# Staphylococcus aureus proteins enriched by nitroimidazole probe ABP4 at 5 µM versus DMSO

Staphylococcus aureus cells were incubated alive with 5 µM of ABP4, a clickable probe based on an indolin-2-one nitroimidazole antibacterial. Probe-labelled proteins were biotinylated after lysis, captured on avidin beads and compared with captures from DMSO-treated cells. Topoisomerase IV separates interlinked chromosomes after DNA replication and is inhibited by fluoroquinolones. Unlike classic nitroimidazoles, which act only through reductive DNA damage in anaerobes, the study found these compounds also inhibit this enzyme.

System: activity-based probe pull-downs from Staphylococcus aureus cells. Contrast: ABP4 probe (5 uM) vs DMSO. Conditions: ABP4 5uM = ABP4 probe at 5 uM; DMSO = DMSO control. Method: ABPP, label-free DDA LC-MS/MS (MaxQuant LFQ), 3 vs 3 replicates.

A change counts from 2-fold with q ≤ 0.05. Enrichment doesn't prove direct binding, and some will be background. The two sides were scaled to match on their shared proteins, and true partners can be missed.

Of 929 proteins tested, 37 were enriched.

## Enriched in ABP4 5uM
• SAOUHSC_02778 (Uncharacterized oxidoreductase SAOUHSC_02778) [Q2FVD5]	39×, 3/3 agree
• parE (DNA topoisomerase 4 subunit B) [Q2FYS5]	8×, 3/3 agree
• sbi (Immunoglobulin-binding protein Sbi) [Q2FVK5]	5.7×, 3/3 agree
• SAOUHSC_00562 (Phosphomethylpyrimidine kinase) [Q2G0J8]	4.1×, 3/3 agree
• SAOUHSC_00835 (Arsenate reductase) [Q2FZZ9]	3.3×, 3/3 agree
• hly (Alpha-hemolysin) [Q2G1X0]	3.3×, 3/3 agree
• azoR (FMN-dependent NADH:quinone oxidoreductase) [Q2G1F2]	3.3×, 3/3 agree
• isaA (Probable transglycosylase IsaA) [Q2FV52]	3.2×, 3/3 agree
• rplW (Large ribosomal subunit protein uL23) [Q2FW08]	3×, 3/3 agree
• tpx (Thiol peroxidase) [Q2FXL3]	2.8×, 3/3 agree
• tig (Trigger factor) [Q2FXQ6]	2.7×, 3/3 agree
• SAOUHSC_01415 (VOC domain-containing protein) [Q2FYM3]	2.7×, 3/3 agree
• SAOUHSC_02912 (3-dmu-9_3-mt domain-containing protein) [Q2FV27]	2.6×, 3/3 agree
• sdrD (Serine-aspartate repeat-containing protein D) [Q2G0L4]	2.5×, 3/3 agree
• SAOUHSC_02146 (Peptidase C45 hydrolase domain-containing protein) [Q2FWX5]	2.5×, 3/3 agree
• rplL (Large ribosomal subunit protein bL12) [P48860]	2.5×, 3/3 agree
• glmM (Phosphoglucosamine mutase) [P0C0V7]	2.3×, 3/3 agree
• ftsY (Signal recognition particle receptor FtsY) [Q2FZ48]	2.3×, 3/3 agree
• rpsG (Small ribosomal subunit protein uS7) [P48940]	2.3×, 3/3 agree
• SAOUHSC_03021 (DNA-directed RNA polymerase subunit delta) [Q2FUT0]	2.2×, 3/3 agree
• SAOUHSC_02727 (Peptidase_C39_2 domain-containing protein) [Q2FVI3]	2.2×, 3/3 agree
• SAOUHSC_00891 (Putative peptidyl-prolyl cis-trans isomerase) [Q2FZU9]	2.2×, 3/3 agree
• plsX (Phosphate acyltransferase) [Q2FZ55]	2.2×, 3/3 agree
• rsmH (Ribosomal RNA small subunit methyltransferase H) [P60393]	2.2×, 3/3 agree
• SAOUHSC_00555 (Hydrolase, haloacid dehalogenase-like) [Q2G0K5]	2.2×, 3/3 agree
• SAOUHSC_02553 (IU_nuc_hydro domain-containing protein) [Q2FVX0]	2.1×, 3/3 agree
• SAOUHSC_02554 (Fe/B12 periplasmic-binding domain-containing protein) [Q2FVW9]	2.1×, 3/3 agree
• SAOUHSC_01039 (Lipoprotein) [Q2FZG5]	2.1×, 3/3 agree
• rplO (Large ribosomal subunit protein uL15) [P0A0F8]	2.1×, 3/3 agree
• atpF (ATP synthase subunit b) [Q2G2F8]	2.1×, 3/3 agree
• trmFO (Methylenetetrahydrofolate--tRNA-(uracil-5-)-methyltransferase TrmFO) [Q2FZ31]	2×, 3/3 agree
• groEL (Chaperonin GroEL) [Q2FWN4]	2×, 3/3 agree

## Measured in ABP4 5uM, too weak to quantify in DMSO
• fdhD (Sulfur carrier protein FdhD) [Q2FVX3]	3/3 replicates
• SAOUHSC_00538 (Haloacid dehalogenase-like hydrolase, putative) [Q2G0M2]	3/3 replicates
• SAOUHSC_02568 (bPH_3 domain-containing protein) [Q2G270]	3/3 replicates
• SAOUHSC_01999 (NADH-dependent peroxiredoxin) [Q2G280]	3/3 replicates
• rpsP (Small ribosomal subunit protein bS16) [Q2FZ45]	3/3 replicates

ParE, the ATPase subunit of topoisomerase IV, ranks second at about 8-fold, behind the oxidoreductase SAOUHSC_02778. At this dose the list also includes abundant chaperones and ribosomal proteins, such as trigger factor and bL12. These may reflect broader, less selective labelling.